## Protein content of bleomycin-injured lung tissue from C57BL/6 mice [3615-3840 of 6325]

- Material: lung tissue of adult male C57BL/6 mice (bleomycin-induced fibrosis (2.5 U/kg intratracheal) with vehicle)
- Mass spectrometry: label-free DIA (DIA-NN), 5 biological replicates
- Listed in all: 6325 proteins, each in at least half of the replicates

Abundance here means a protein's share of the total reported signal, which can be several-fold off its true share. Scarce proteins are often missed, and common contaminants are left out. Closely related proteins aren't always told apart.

GTP-binding protein 1 (Gtpbp1) [O08582]: 23 ppm; NEDD8-conjugating enzyme UBE2F (Ube2f) [Q9CY34]: 23 ppm; Lysosomal acid lipase/cholesteryl ester hydrolase (Lipa) [Q9Z0M5]: 22 ppm; Cytochrome b5 type B (Cyb5b) [Q9CQX2]: 22 ppm; Ankyrin repeat domain-containing protein 46 (Ankrd46) [Q8BTZ5]: 22 ppm; Torsin-1A-interacting protein 2 (Tor1aip2) [Q8BYU6]: 22 ppm; Asparagine synthetase [glutamine-hydrolyzing] (Asns) [Q61024]: 22 ppm; Syndetin (Vps50) [Q8CI71]: 22 ppm; Protein unc-93 homolog B1 (Unc93b1) [Q8VCW4]: 22 ppm; N-acyl-aromatic-L-amino acid amidohydrolase (carboxylate-forming) (Acy3) [Q91XE4]: 22 ppm.
Neutrophil elastase (Elane) [Q3UP87]: 22 ppm; F-box only protein 3 (Fbxo3) [Q9DC63]: 22 ppm; General transcription factor II-I (Gtf2i) [Q9ESZ8]: 22 ppm; Contactin-1 (Cntn1) [P12960]: 22 ppm, detected in 3 of 5; Trafficking protein particle complex subunit 9 (Trappc9) [Q3U0M1]: 22 ppm; Protein N-terminal asparagine amidohydrolase (Ntan1) [Q64311]: 22 ppm; Pro-interleukin-16 (Il16) [O54824]: 22 ppm; RNA polymerase II-associated factor 1 homolog (Paf1) [Q8K2T8]: 22 ppm; Platelet-derived growth factor receptor beta (Pdgfrb) [P05622]: 22 ppm; Death-associated protein kinase 3 (Dapk3) [O54784]: 22 ppm.
Volume-regulated anion channel subunit LRRC8A (Lrrc8a) [Q80WG5]: 22 ppm; Ferroptosis suppressor protein 1 (Aifm2) [Q8BUE4]: 22 ppm; Protein EFR3 homolog A (Efr3a) [Q8BG67]: 22 ppm; Spliceosome-associated protein CWC27 homolog (Cwc27) [Q3TKY6]: 22 ppm; Matrix remodeling-associated protein 8 (Mxra8) [Q9DBV4]: 22 ppm; Uncharacterized protein KIAA0513 (Kiaa0513) [Q8R0A7]: 22 ppm; Synergin gamma (Synrg) [Q5SV85]: 22 ppm; Phosphatidylinositol 3-kinase regulatory subunit alpha (Pik3r1) [P26450]: 22 ppm; BRO1 domain-containing protein BROX (Brox) [Q8K2Q7]: 22 ppm; Arf-GAP with SH3 domain, ANK repeat and PH domain-containing protein 2 (Asap2) [Q7SIG6]: 22 ppm.
Schlafen family member 5 (Slfn5) [Q8CBA2]: 22 ppm; TSC22 domain family protein 2 (Tsc22d2/Tsc22d1/Tsc22d4/…) [E9Q7M2]: 22 ppm, detected in 4 of 5; ATP-dependent RNA helicase DDX3X (Ddx3x) [Q62167]: 22 ppm; Ataxin-7-like protein 3B (Atxn7l3b) [Q3UD01]: 22 ppm; Queuine tRNA-ribosyltransferase accessory subunit 2 (Qtrt2) [B8ZXI1]: 22 ppm; Nuclear RNA export factor 1 (Nxf1) [Q99JX7]: 22 ppm; Tether containing UBX domain for GLUT4 (Aspscr1) [Q8VBT9]: 22 ppm; Calcium uniporter protein, mitochondrial (Mcu) [Q3UMR5]: 22 ppm; Huntingtin-interacting protein 1-related protein (Hip1r) [Q9JKY5]: 22 ppm; O-phosphoseryl-tRNA(Sec) selenium transferase (Sepsecs) [Q6P6M7]: 22 ppm.
Leupaxin (Lpxn) [Q99N69]: 22 ppm; Adipose-secreted signaling protein (Adissp) [Q9D1K7]: 22 ppm; Sarcolemmal membrane-associated protein (Slmap) [Q3URD3]: 22 ppm; DnaJ homolog subfamily C member 16 (Dnajc16) [Q80TN4]: 22 ppm; Bifunctional methylenetetrahydrofolate dehydrogenase/cyclohydrolase, mitochondrial (Mthfd2) [P18155]: 22 ppm, detected in 4 of 5; Acyl-CoA dehydrogenase family member 10 (Acad10) [Q8K370]: 22 ppm; Type 2 phosphatidylinositol 4,5-bisphosphate 4-phosphatase (Pip4p2) [Q9CZX7]: 22 ppm; Pre-mRNA-splicing factor RBM22 (Rbm22) [Q8BHS3]: 22 ppm; Peroxisomal N(1)-acetyl-spermine/spermidine oxidase (Paox) [Q8C0L6]: 22 ppm; Exosome complex component RRP45 (Exosc9) [Q9JHI7]: 22 ppm.
E3 ubiquitin-protein ligase CBL-B (Cblb) [Q3TTA7]: 22 ppm; ATP-binding cassette sub-family C member 3 (Abcc3) [B2RX12]: 22 ppm; Diphthine--ammonia ligase (Dph6) [Q9CQ28]: 22 ppm; G-patch domain and KOW motifs-containing protein (Gpkow) [Q56A08]: 22 ppm; CD180 antigen (Cd180) [Q62192]: 22 ppm; Broad substrate specificity ATP-binding cassette transporter ABCG2 (Abcg2) [Q7TMS5]: 22 ppm; Serine/arginine-rich splicing factor 9 (Srsf9) [Q9D0B0]: 22 ppm; Xaa-Pro aminopeptidase 3 (Xpnpep3) [B7ZMP1]: 22 ppm; Dedicator of cytokinesis protein 10 (Dock10) [Q8BZN6]: 22 ppm; 28S rRNA (cytosine-C(5))-methyltransferase (Nop2) [Q922K7]: 22 ppm.
Spliceosome-associated protein CWC15 homolog (Cwc15) [Q9JHS9]: 22 ppm; Hemicentin-1 (Hmcn1) [D3YXG0]: 22 ppm; Trans-L-3-hydroxyproline dehydratase (L3hypdh) [Q9CXA2]: 22 ppm; Napsin-A (Napsa) [O09043]: 22 ppm; Plexin-A1 (Plxna1) [P70206]: 22 ppm; GRIP1-associated protein 1 (Gripap1) [Q8VD04]: 22 ppm; E3 ubiquitin-protein ligase UBR1 (Ubr1) [O70481]: 22 ppm; Ethylmalonyl-CoA decarboxylase (Echdc1) [Q9D9V3]: 22 ppm; Tubulin-specific chaperone E (Tbce) [Q8CIV8]: 22 ppm; Beta-arrestin-2 (Arrb2) [Q91YI4]: 22 ppm.
Signal transducer and activator of transcription 5B (Stat5b) [P42232]: 22 ppm; CCR4-NOT transcription complex subunit 9 (Cnot9) [Q9JKY0]: 22 ppm; Pleckstrin homology-like domain family B member 1 (Phldb1) [Q6PDH0]: 22 ppm; Tetraspanin-14 (Tspan14) [Q8QZY6]: 22 ppm; Torsin-3A (Tor3a) [Q9ER38]: 22 ppm; 5'-AMP-activated protein kinase subunit gamma-1 (Prkag1) [O54950]: 22 ppm; Serine protease HTRA2, mitochondrial (Htra2) [Q9JIY5]: 22 ppm; WW domain-binding protein 11 (Wbp11) [Q923D5]: 22 ppm; Elongator complex protein 1 (Elp1) [Q7TT37]: 22 ppm; cGMP-inhibited 3',5'-cyclic phosphodiesterase 3A (Pde3a) [Q9Z0X4]: 21 ppm.
PDZ domain-containing protein 8 (Pdzd8) [B9EJ80]: 21 ppm; BTB/POZ domain-containing protein KCTD9 (Kctd9) [Q80UN1]: 21 ppm, detected in 4 of 5; Sodium/potassium-transporting ATPase subunit alpha-2 (Atp1a2) [Q6PIE5]: 21 ppm; Sec1 family domain-containing protein 2 (Scfd2) [Q8BTY8]: 21 ppm; Unconventional myosin-Ia (Myo1a/Myo1b) [O88329]: 21 ppm; Rho GTPase-activating protein 27 (Arhgap27) [A2AB59]: 21 ppm; AP-3 complex subunit sigma-2 (Ap3s2) [Q8BSZ2]: 21 ppm; Actin filament-associated protein 1-like 1 (Afap1l1) [Q8BZI0]: 21 ppm; Anthrax toxin receptor 2 (Antxr2) [Q6DFX2]: 21 ppm; AP-3 complex subunit mu-2 (Ap3m2/Ap3m1) [Q8R2R9]: 21 ppm.
Exosome complex exonuclease RRP44 (Dis3) [Q9CSH3]: 21 ppm; Nucleolar and coiled-body phosphoprotein 1 (Nolc1) [E9Q5C9]: 21 ppm; Large ribosomal subunit protein mL45 (Mrpl45) [Q9D0Q7]: 21 ppm; ATP-dependent RNA helicase SUPV3L1, mitochondrial (Supv3l1) [Q80YD1]: 21 ppm; Ribose-phosphate pyrophosphokinase 1 (Prps1) [Q9D7G0]: 21 ppm; RNA polymerase II-associated protein 3 (Rpap3) [Q9D706]: 21 ppm; Prostaglandin E synthase 2 (Ptges2) [Q8BWM0]: 21 ppm; Importin subunit alpha-7 (Kpna6) [O35345]: 21 ppm; Interleukin-1 receptor antagonist protein (Il1rn) [P25085]: 21 ppm; Elongator complex protein 2 (Elp2) [Q91WG4]: 21 ppm.
Interleukin-1 receptor-associated kinase 4 (Irak4) [Q8R4K2]: 21 ppm; Family with sequence similarity 98, member C (Fam98c) [E9PYD1]: 21 ppm; Inositol polyphosphate-4-phosphatase type I A (Inpp4a) [Q9EPW0]: 21 ppm; Acyl-CoA-binding domain-containing protein 5 (Acbd5) [Q5XG73]: 21 ppm; E3 ubiquitin-protein ligase RNF181 (Rnf181) [Q9CY62]: 21 ppm; Bone morphogenetic protein receptor type-2 (Bmpr2) [O35607]: 21 ppm; Lysosomal cobalamin transport escort protein LMBD1 (Lmbrd1) [Q8K0B2]: 21 ppm; Haloacid dehalogenase-like hydrolase domain-containing protein 2 (Hdhd2) [Q3UGR5]: 21 ppm; CD302 antigen (Cd302) [Q9DCG2]: 21 ppm; Ribosome biogenesis protein WDR12 (Wdr12) [Q9JJA4]: 21 ppm.
ADP-ribosylation factor-like protein 6-interacting protein 1 (Arl6ip1) [Q9JKW0]: 21 ppm, detected in 4 of 5; Protein-glucosylgalactosylhydroxylysine glucosidase (Pgghg) [Q8BP56]: 21 ppm; Dedicator of cytokinesis protein 4 (Dock4) [P59764]: 21 ppm; Alpha-ketoglutarate-dependent dioxygenase FTO (Fto) [Q8BGW1]: 21 ppm; Growth arrest-specific protein 7 (Gas7) [Q60780]: 21 ppm; TBC1 domain family member 1 (Tbc1d1) [Q60949]: 21 ppm; Serine/threonine-protein phosphatase 6 regulatory subunit 2 (Ppp6r2) [Q8R3Q2]: 21 ppm; Tetratricopeptide repeat protein 39B (Ttc39b) [Q8BYY4]: 21 ppm; mRNA (2'-O-methyladenosine-N(6)-)-methyltransferase (Pcif1) [P59114]: 21 ppm; Rho guanine nucleotide exchange factor 16 (Arhgef16) [Q3U5C8]: 21 ppm.
HEAT repeat-containing protein 5B (Heatr5b) [Q8C547]: 21 ppm; Three-prime repair exonuclease 1 (Trex1) [Q91XB0]: 21 ppm; TOM1-like protein 1 (Tom1l1) [Q923U0]: 21 ppm; Gem-associated protein 5 (Gemin5) [Q8BX17]: 21 ppm; Cytohesin-4 (Cyth4) [Q80YW0]: 21 ppm; RNA helicase aquarius (Aqr) [Q8CFQ3]: 21 ppm; Protein MON2 homolog (Mon2) [Q80TL7]: 21 ppm; Retinol dehydrogenase 14 (Rdh14) [Q9ERI6]: 21 ppm; N(6)-adenosine-methyltransferase catalytic subunit METTL3 (Mettl3) [Q8C3P7]: 21 ppm; IQ motif and SEC7 domain-containing protein 1 (Iqsec1) [Q8R0S2]: 21 ppm.
Calcium uptake protein 2, mitochondrial (Micu2) [Q8CD10]: 21 ppm; Testis-expressed protein 264 homolog (Tex264) [E9Q137]: 21 ppm; Vesicle transport protein GOT1B (Golt1b) [Q9CR60]: 21 ppm; Armadillo repeat-containing protein 1 (Armc1) [Q9D7A8]: 21 ppm; Ras-related protein Rab-34 (Rab34) [Q64008]: 21 ppm; ATP-dependent zinc metalloprotease YME1L1 (Yme1l1) [O88967]: 21 ppm; Carboxypeptidase B2 (Cpb2) [Q9JHH6]: 21 ppm; FYVE and coiled-coil domain-containing protein 1 (Fyco1) [Q8VDC1]: 21 ppm; Ribonuclease T2-A (Rnaset2a/Rnaset2b) [C0HKG5]: 21 ppm; Small ribosomal subunit protein mS29 (Dap3) [Q9ER88]: 21 ppm.
GRIP and coiled-coil domain-containing protein 2 (Gcc2) [Q8CHG3]: 21 ppm; Plasminogen receptor (KT) (Plgrkt) [Q9D3P8]: 21 ppm; Laminin subunit alpha-5 (Lama5) [Q61001]: 21 ppm; Inactive tyrosine-protein kinase PEAK1 (Peak1) [Q69Z38]: 21 ppm; ATP-dependent RNA helicase DDX3Y (Ddx3y) [Q62095]: 21 ppm; Methyltransferase-like 26 (Mettl26) [Q9DCS2]: 21 ppm; Major prion protein (Prnp) [P04925]: 21 ppm; NADH dehydrogenase [ubiquinone] 1 beta subcomplex subunit 7 (Ndufb7) [Q9CR61]: 21 ppm; Abscission/NoCut checkpoint regulator (Zfyve19) [Q9DAZ9]: 21 ppm; Carboxylic ester hydrolase (Ces1b) [D3Z5G7]: 21 ppm.
Sodium/hydrogen exchanger 6 (Slc9a6) [A1L3P4]: 21 ppm; Sorting nexin-13 (Snx13) [Q6PHS6]: 21 ppm; Decorin (Dcn) [P28654]: 21 ppm; Frataxin, mitochondrial (Fxn) [O35943]: 21 ppm; Calcium/calmodulin-dependent protein kinase type II subunit beta (Camk2b/Camk2g) [P28652]: 21 ppm, detected in 4 of 5; Oxysterol-binding protein-related protein 8 (Osbpl8) [B9EJ86]: 21 ppm; RNA-binding protein Musashi homolog 2 (Msi2) [Q920Q6]: 21 ppm; Immunity-related GTPase family Q protein (Irgq) [Q8VIM9]: 21 ppm; Arf-GAP with SH3 domain, ANK repeat and PH domain-containing protein 1 (Asap1) [Q9QWY8]: 21 ppm; Heat shock 70 kDa protein 13 (Hspa13) [Q8BM72]: 21 ppm.
Conserved oligomeric Golgi complex subunit 8 (Cog8) [Q9JJA2]: 21 ppm; Rab-like protein 6 (Rabl6) [Q5U3K5]: 20 ppm; 5-formyltetrahydrofolate cyclo-ligase (Mthfs) [Q9D110]: 20 ppm; Nuclear cap-binding protein subunit 3 (Ncbp3) [Q8BZR9]: 20 ppm; Golgi SNAP receptor complex member 1 (Gosr1) [O88630]: 20 ppm; Periodic tryptophan protein 1 homolog (Pwp1) [Q99LL5]: 20 ppm; FYVE, RhoGEF and PH domain-containing protein 5 (Fgd5) [Q80UZ0]: 20 ppm; Lysosomal phospholipase A and acyltransferase (Pla2g15) [Q8VEB4]: 20 ppm; RNA-binding protein 4 (Rbm4/Rbm4b) [Q8C7Q4]: 20 ppm; Toll-like receptor 3 (Tlr3) [Q99MB1]: 20 ppm.
CCR4-NOT transcription complex subunit 11 (Cnot11) [Q9CWN7]: 20 ppm; Dipeptidyl peptidase 8 (Dpp8) [Q80YA7]: 20 ppm; Lysyl oxidase homolog 1 (Loxl1) [P97873]: 20 ppm; Sulfite oxidase, mitochondrial (Suox) [Q8R086]: 20 ppm; Laminin subunit alpha-2 (Lama2) [Q60675]: 20 ppm; Huntingtin (Htt) [P42859]: 20 ppm; Ectonucleoside triphosphate diphosphohydrolase 5 (Entpd5) [Q9WUZ9]: 20 ppm; G-rich sequence factor 1 (Grsf1) [Q8C5Q4]: 20 ppm; Synemin (Synm) [Q70IV5]: 20 ppm; Guanine nucleotide-binding protein-like 3 (Gnl3) [Q8CI11]: 20 ppm.
Probable glutathione peroxidase 8 (Gpx8) [Q9D7B7]: 20 ppm; CCR4-NOT transcription complex subunit 3 (Cnot3) [Q8K0V4]: 20 ppm; Negative elongation factor D (Nelfcd) [Q922L6]: 20 ppm; Oxysterol-binding protein-related protein 3 (Osbpl3) [Q9DBS9]: 20 ppm; Ubiquitin carboxyl-terminal hydrolase isozyme L3 (Uchl3) [Q9JKB1]: 20 ppm; Bcl2-associated agonist of cell death (Bad) [Q61337]: 20 ppm; 7-methylguanosine phosphate-specific 5'-nucleotidase (Nt5c3b) [Q3UFY7]: 20 ppm; Tissue alpha-L-fucosidase (Fuca1) [Q99LJ1]: 20 ppm, detected in 4 of 5; Protein phosphatase 1 regulatory subunit 14C (Ppp1r14c) [Q8R4S0]: 20 ppm; IST1 homolog (Ist1) [Q9CX00]: 20 ppm.
Uveal autoantigen with coiled-coil domains and ankyrin repeats (Uaca) [Q8CGB3]: 20 ppm; Mitochondrial inner membrane m-AAA protease component AFG3L2 (Afg3l2) [Q8JZQ2]: 20 ppm; Zinc finger Ran-binding domain-containing protein 2 (Zranb2) [Q9R020]: 20 ppm; Nucleoporin SEH1 (Seh1l) [Q8R2U0]: 20 ppm; Long-chain fatty acid transport protein 1 (Slc27a1) [Q60714]: 20 ppm; Nuclear pore complex protein Nup54 (Nup54) [Q8BTS4]: 20 ppm; Protein SAAL1 (Saal1) [Q9D2C2]: 20 ppm; Geranylgeranyl pyrophosphate synthase (Ggps1) [Q9WTN0]: 20 ppm; 3-oxoacyl-[acyl-carrier-protein] reductase (Cbr4) [Q91VT4]: 20 ppm; Platelet-activating factor acetylhydrolase 2, cytoplasmic (Pafah2) [Q8VDG7]: 20 ppm.
TBC1 domain family member 2A (Tbc1d2) [B1AVH7]: 20 ppm; Selenoprotein P (Selenop) [P70274]: 20 ppm; Cytosolic Fe-S cluster assembly factor NUBP1 (Nubp1) [Q9R060]: 20 ppm; Myc target protein 1 (Myct1) [Q8R411]: 20 ppm, detected in 4 of 5; Inositol 1,4,5-trisphosphate-gated calcium channel ITPR3 (Itpr3) [P70227]: 20 ppm; Amidophosphoribosyltransferase (Ppat) [Q8CIH9]: 20 ppm; Mitogen-activated protein kinase kinase kinase 20 (Map3k20) [Q9ESL4]: 20 ppm; TBC1 domain family member 2B (Tbc1d2b) [Q3U0J8]: 20 ppm; H/ACA ribonucleoprotein complex subunit 1 (Gar1) [Q9CY66]: 20 ppm; Neuronal cell adhesion molecule (Nrcam) [Q810U4]: 20 ppm.
Formin-like protein 2 (Fmnl2) [A2APV2]: 20 ppm; Coagulation factor IX (F9) [P16294]: 20 ppm; Adenylyltransferase and sulfurtransferase MOCS3 (Mocs3) [A2BDX3]: 20 ppm; Protein Red (Ik) [Q9Z1M8]: 20 ppm; Myosin-binding protein H-like (Mybphl) [Q5FW53]: 20 ppm; Centrosomal protein of 78 kDa (Cep78) [Q6IRU7]: 20 ppm, detected in 4 of 5; Tubulin gamma-1 chain (Tubg1/Tubg2) [P83887]: 20 ppm; Deoxyuridine 5'-triphosphate nucleotidohydrolase (Dut) [Q9CQ43]: 20 ppm; SEC14 domain and spectrin repeat-containing protein 1 (Sestd1) [Q80UK0]: 20 ppm; Protein N-terminal glutamine amidohydrolase (Ntaq1) [Q80WB5]: 20 ppm.
Nuclear receptor-binding protein 2 (Nrbp2) [Q91V36]: 20 ppm; Mitochondrial disaggregase (Clpb) [Q60649]: 20 ppm, detected in 4 of 5; ADP-ribosylation factor GTPase-activating protein 1 (Arfgap1) [Q9EPJ9]: 20 ppm; Nucleoredoxin (Nxn) [P97346]: 20 ppm; EKC/KEOPS complex subunit Tprkb (Tprkb) [Q8QZZ7]: 20 ppm; Tubulointerstitial nephritis antigen-like (Tinagl1) [Q99JR5]: 20 ppm.